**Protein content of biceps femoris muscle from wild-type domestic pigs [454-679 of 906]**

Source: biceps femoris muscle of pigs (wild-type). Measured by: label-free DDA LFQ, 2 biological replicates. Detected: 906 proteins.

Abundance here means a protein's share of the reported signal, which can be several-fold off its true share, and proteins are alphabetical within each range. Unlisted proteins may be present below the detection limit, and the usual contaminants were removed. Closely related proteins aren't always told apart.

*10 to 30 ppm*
AHCY – Adenosylhomocysteinase
ATP1B1 – Sodium/potassium-transporting ATPase subunit beta-1
ATP5MF – ATP synthase F(0) complex subunit f, mitochondrial
C3 – Complement C3
CAV3 – Caveolin-3
CDC42 – Cell division control protein 42 homolog
DHDH – Trans-1,2-dihydrobenzene-1,2-diol dehydrogenase
EIF1B – Eukaryotic translation initiation factor 1b
EIF2S1 – Eukaryotic translation initiation factor 2 subunit 1
EIF2S3 – Eukaryotic translation initiation factor 2 subunit 3
GLRX – Glutaredoxin-1
GSTO1 – Glutathione S-transferase omega-1
NAMPT – Nicotinamide phosphoribosyltransferase
NP_001038058.1 – myozenin-2
NP_001093658.1 – calpain-2 catalytic subunit
NP_001103415.1 – cadherin-13 precursor
NP_001106688.1 – 60S ribosomal protein L7
NP_001116558.1 – basigin precursor
NP_001116568.1 – hsp90 co-chaperone Cdc37
NP_001137188.1 – dual specificity mitogen-activated protein kinase kinase 1
NP_001137400.1 – xin actin-binding repeat-containing protein 1
NP_001139772.1 – fascin
NP_001161107.1 – isovaleryl-CoA dehydrogenase, mitochondrial
NP_001163993.1 – T-complex protein 1 subunit eta
NP_001172107.1 – NADH dehydrogenase
NP_001182048.1 – protein disulfide-isomerase A6 precursor
NP_001192023.1 – ubiquitin-conjugating enzyme E2 variant 1
NP_001230149.1 – lon protease homolog, mitochondrial
NP_001230226.1 – collagen alpha-1(III) chain precursor
NP_001230351.1 – ATP-dependent (S)-NAD(P)H-hydrate dehydratase isoform 2
NP_001230377.1 – eukaryotic translation initiation factor 4H isoform 2
NP_001230423.1 – UPF0568 protein C14orf166 homolog
NP_001230514.1 – ras-related C3 botulinum toxin substrate 1
NP_001230581.1 – proteasome subunit alpha type-7
NP_001230825.1 – glutaredoxin-3
NP_001230997.1 – 60S ribosomal protein L13a isoform 1
NP_001231066.1 – ATP synthase subunit g, mitochondrial
NP_001231105.1 – MICOS complex subunit MIC19
NP_001231282.1 – proteasome subunit beta type-1
NP_001231575.1 – NADH dehydrogenase
NP_001231672.1 – NADH dehydrogenase
NP_001231758.1 – 40S ribosomal protein S13
NP_001231864.1 – transaldolase
NP_001240850.1 – mannose-6-phosphate isomerase
NP_999535.1 – adiponectin precursor
OXCT1 – Succinyl-CoA:3-ketoacid coenzyme A transferase 1, mitochondrial
PREP – Prolyl endopeptidase
PRKAR1A – cAMP-dependent protein kinase type I-alpha regulatory subunit
PSMC5 – 26S proteasome regulatory subunit 8
PSME1 – Proteasome activator complex subunit 1
PSME2 – Proteasome activator complex subunit 2
RAB11A – Ras-related protein Rab-11A
RAB1B – Ras-related protein Rab-1B
RDX – Radixin
RPL10 – Large ribosomal subunit protein uL16
RPL14 – Large ribosomal subunit protein eL14
RPL23 – Large ribosomal subunit protein uL14
RPL27 – Large ribosomal subunit protein eL27
RPN1 – Dolichyl-diphosphooligosaccharide--protein glycosyltransferase subunit 1
RPS16 – Small ribosomal subunit protein uS9
RPS17 – Small ribosomal subunit protein eS17
RPS18 – Small ribosomal subunit protein uS13
RPS20 – Small ribosomal subunit protein uS10
RPS23 – Small ribosomal subunit protein uS12
RPS26 – Small ribosomal subunit protein eS26
RPS28 – Small ribosomal subunit protein eS28
SERPINA1 – Alpha-1-antitrypsin
SLC25A6 – ADP/ATP translocase 3
STAT1 – Signal transducer and activator of transcription 1
TXN – Thioredoxin
UBE2D2 – Ubiquitin-conjugating enzyme E2 D2
UCHL3 – Ubiquitin carboxyl-terminal hydrolase isozyme L3
XP_001925819.3 – ubiquitin carboxyl-terminal hydrolase 5 isoform X3
XP_001925861.1 – calcium uniporter protein, mitochondrial isoform X1
XP_001927782.1 – polyadenylate-binding protein 1
XP_001928025.1 – proteasome subunit alpha type-3
XP_001928912.1 – alpha-centractin
XP_001929062.1 – fibulin-5 isoform X3
XP_003121938.1 – 40S ribosomal protein S6 isoform X1
XP_003122917.2 – pyruvate dehydrogenase protein X component, mitochondrial
XP_003123013.1 – proteasome subunit alpha type-1
XP_003123930.2 – lamin-B1
XP_003124275.1 – 26S proteasome non-ATPase regulatory subunit 13
XP_003124794.2 – elongin-B
XP_003125148.1 – T-complex protein 1 subunit delta
XP_003125697.1 – dermatopontin
XP_003126030.2 – NADH-cytochrome b5 reductase 3-like
XP_003126523.1 – Y-box-binding protein 3 isoform X1
XP_003126645.3 – tubulin alpha-8 chain
XP_003126763.1 – NADH dehydrogenase
XP_003127326.2 – branched-chain-amino-acid aminotransferase, mitochondrial isoform X3
XP_003129051.1 – electron transfer flavoprotein-ubiquinone oxidoreductase, mitochondrial isoform X1
XP_003129916.2 – heat shock protein beta-2
XP_003129968.1 – 40S ribosomal protein S25
XP_003131314.1 – beta-2-glycoprotein 1 isoform X1
XP_003131820.1 – 60S ribosomal protein L23a
XP_003131937.2 – smoothelin-like protein 2 isoform X3
XP_003133314.1 – aspartate--tRNA ligase, cytoplasmic isoform X1
XP_003353842.1 – stress-induced-phosphoprotein 1
XP_003353925.2 – mitochondrial carrier homolog 2
XP_003354151.1 – cAMP-dependent protein kinase catalytic subunit alpha isoform X2
XP_003356657.1 – protein CutA isoform X2
XP_003358655.1 – profilin-2 isoform X2
XP_003358947.2 – T-complex protein 1 subunit theta
XP_003359029.4 – NADH dehydrogenase
XP_003360255.2 – proteasome subunit alpha type-2
XP_003361930.1 – NADH dehydrogenase
XP_003480823.2 – NADH dehydrogenase
XP_003481921.1 – 40S ribosomal protein S19 isoform X2
XP_003482544.2 – 60S ribosomal protein L27a
XP_005655861.2 – programmed cell death protein 5
XP_005656456.1 – methylmalonate-semialdehyde dehydrogenase
XP_005656819.2 – acyl carrier protein, mitochondrial isoform X1
XP_005660979.1 – 26S protease regulatory subunit 6A isoform X2
XP_005661711.1 – heat shock 70 kDa protein 4
XP_005663224.1 – NADH dehydrogenase
XP_005663367.1 – farnesyl pyrophosphate synthase isoform X4
XP_005663912.1 – heterogeneous nuclear ribonucleoprotein A1 isoform X2
XP_005663949.1 – prostaglandin E synthase 3 isoform X2
XP_005664048.1 – nucleosome assembly protein 1-like 1 isoform X1
XP_005666819.2 – general vesicular transport factor p115
XP_005667427.1 – transgelin isoform X1
XP_005669590.1 – inosine-5-monophosphate dehydrogenase 2 isoform X1
XP_005673018.1 – 14-3-3 protein beta/alpha
XP_005673553.1 – peroxiredoxin-4 isoform X2
XP_013834051.1 – 60S ribosomal protein L9 isoform X1
XP_013834901.1 – thy-1 membrane glycoprotein isoform X1
XP_013835617.1 – glyoxalase domain-containing protein 4
XP_013843758.1 – proliferation-associated protein 2G4 isoform X1
XP_013848230.2 – acylphosphatase-2 isoform X1
XP_013849177.1 – protein NipSnap homolog 3A-like isoform X2
XP_013851302.1 – fumarylacetoacetate hydrolase domain-containing protein 2
XP_013852024.1 – cytochrome c oxidase subunit 6C isoform X1
XP_013852605.1 – selenium-binding protein 1 isoform X4
XP_013853164.1 – ras-related protein Rap-1b
XP_013854793.2 – dnaJ homolog subfamily B member 4 isoform X1
XP_020919974.1 – bifunctional glutamate/proline--tRNA ligase isoform X2
XP_020920163.1 – voltage-dependent L-type calcium channel subunit alpha-1S
XP_020920488.1 – ras suppressor protein 1 isoform X3
XP_020920811.1 – importin subunit alpha-4 isoform X3
XP_020921568.1 – collagen alpha-2(IV) chain
XP_020921924.1 – pigment epithelium-derived factor isoform X1
XP_020923109.1 – 26S proteasome non-ATPase regulatory subunit 11
XP_020923182.1 – bleomycin hydrolase
XP_020923404.1 – complement component 1 Q subcomponent-binding protein, mitochondrial
XP_020923614.1 – microfibril-associated glycoprotein 4
XP_020924121.1 – 60S ribosomal protein L15 isoform X1
XP_020924205.1 – guanine nucleotide-binding protein G(i) subunit alpha-2 isoform X1
XP_020926319.1 – laminin subunit beta-2
XP_020927281.1 – programmed cell death 6-interacting protein isoform X2
XP_020927370.1 – protein-cysteine N-palmitoyltransferase HHAT-like protein isoform X3
XP_020927778.1 – calcium/calmodulin-dependent protein kinase type II subunit gamma isoform X24
XP_020928882.1 – CDGSH iron-sulfur domain-containing protein 1
XP_020930354.1 – collagen alpha-2(V) chain isoform X1
XP_020930538.1 – striated muscle preferentially expressed protein kinase
XP_020930619.1 – nucleolin isoform X2
XP_020932070.1 – lanC-like protein 1 isoform X2
XP_020932224.1 – T-complex protein 1 subunit epsilon isoform X1
XP_020932909.1 – ADP-ribosylation factor 1 isoform X3
XP_020933179.1 – junctophilin-2
XP_020933357.1 – cardiomyopathy-associated protein 5 isoform X1
XP_020934835.1 – bisphosphoglycerate mutase
XP_020934876.1 – 3-hydroxyisobutyrate dehydrogenase, mitochondrial
XP_020935134.1 – apoptosis-inducing factor 1, mitochondrial isoform X1
XP_020935759.1 – nucleosome assembly protein 1-like 4 isoform X2
XP_020937243.1 – cytoplasmic dynein 1 heavy chain 1
XP_020938399.1 – NADH dehydrogenase
XP_020938823.1 – very-long-chain 3-oxoacyl-CoA reductase isoform X1
XP_020939239.1 – trimeric intracellular cation channel type A
XP_020939854.1 – junctional sarcoplasmic reticulum protein 1
XP_020940443.1 – transforming growth factor-beta-induced protein ig-h3
XP_020940687.1 – 40S ribosomal protein S14
XP_020941824.1 – myosin-11
XP_020941908.1 – guanine nucleotide-binding protein G(I)/G(S)/G(T) subunit beta-2
XP_020942213.1 – 40S ribosomal protein S15a isoform X2
XP_020942490.1 – hydroxyacylglutathione hydrolase, mitochondrial isoform X8
XP_020943085.1 – calcineurin subunit B type 1
XP_020943481.1 – ATP-dependent RNA helicase DDX1
XP_020943521.1 – 14-3-3 protein theta
XP_020944640.1 – beta-1-syntrophin
XP_020944848.1 – junctophilin-1
XP_020944979.1 – aspartyl/asparaginyl beta-hydroxylase isoform X6
XP_020945028.1 – acyl-protein thioesterase 1
XP_020945146.1 – 4-trimethylaminobutyraldehyde dehydrogenase isoform X2
XP_020945342.1 – heterogeneous nuclear ribonucleoprotein Q isoform X3
XP_020945400.1 – pre-B-cell leukemia transcription factor-interacting protein 1
XP_020945654.1 – calsequestrin-2
XP_020945718.1 – glutathione S-transferase Mu 1-like isoform X2
XP_020946420.1 – rho-related GTP-binding protein RhoC isoform X1
XP_020946849.1 – poly(rC)-binding protein 2 isoform X32
XP_020946854.1 – carnitine O-palmitoyltransferase 1, muscle isoform isoform X1
XP_020947488.1 – SH3 and cysteine-rich domain-containing protein 3 isoform X1
XP_020948033.1 – collagen alpha-1(XII) chain isoform X4
XP_020949163.1 – hydroxysteroid dehydrogenase-like protein 2 isoform X1
XP_020949730.1 – FH1/FH2 domain-containing protein 1 isoform X2
XP_020951502.1 – adenylate kinase 2, mitochondrial isoform X2
XP_020951712.1 – vesicle-associated membrane protein-associated protein A isoform X1
XP_020951792.1 – myosin regulatory light chain 12B
XP_020951820.1 – ubiquitin carboxyl-terminal hydrolase 14 isoform X2
XP_020953511.1 – 60S ribosomal protein L10a isoform X1
XP_020955035.1 – spectrin beta chain, erythrocytic

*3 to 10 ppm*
NP_001230317.1 – heat shock protein beta-7
NP_001231183.1 – ras-related protein Rab-5C
NP_001231762.1 – alcohol dehydrogenase class-3
NP_001231909.1 – prefoldin subunit 3
PPP2CA – Serine/threonine-protein phosphatase 2A catalytic subunit alpha isoform
RABGGTA – Geranylgeranyl transferase type-2 subunit alpha
RTCB – RNA-splicing ligase RtcB homolog
XP_003121581.3 – eukaryotic translation initiation factor 3 subunit J
XP_003122699.2 – DNA damage-binding protein 1
XP_003127042.1 – dnaJ homolog subfamily A member 2
XP_003128180.1 – alpha-1B-glycoprotein
XP_003128181.1 – 40S ribosomal protein S5
XP_003483583.1 – phosphoglycerate mutase 1
XP_005665433.3 – nexilin isoform X2
XP_005665953.2 – 40S ribosomal protein S10 isoform X1
XP_005667226.2 – mth938 domain-containing protein
XP_013839887.1 – isocitrate dehydrogenase
XP_020919699.1 – phosphotriesterase-related protein isoform X1
XP_020930641.1 – secernin-3 isoform X3
XP_020930757.1 – E3 ubiquitin-protein ligase TRIP12 isoform X31
XP_020939193.1 – 60S ribosomal protein L18a isoform X2
XP_020939350.1 – very-long-chain enoyl-CoA reductase isoform X2
XP_020940680.1 – calcium/calmodulin-dependent protein kinase type II subunit alpha isoform X9
XP_020940689.1 – synaptopodin
XP_020957938.1 – platelet glycoprotein 4 isoform X2